== RPS3 Small ribosomal subunit protein uS3 in Felis catus ==

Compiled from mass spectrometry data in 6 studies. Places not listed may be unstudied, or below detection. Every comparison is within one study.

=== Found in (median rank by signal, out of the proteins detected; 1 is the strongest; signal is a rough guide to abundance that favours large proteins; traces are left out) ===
- renal medulla: #220 of 2400 (1 study)
- renal cortex: #310 of 2600 (1 study)
- oocytes: #430 of 3200 (1 study)
- heart: #270 of 530 (1 study)
- brain: #480 of 1300 (1 study)
- connective tissue: #590 of 1800 (1 study)
- skeletal muscle: #910 of 2100 (1 study)
- blood serum: #980 of 1600 (1 study)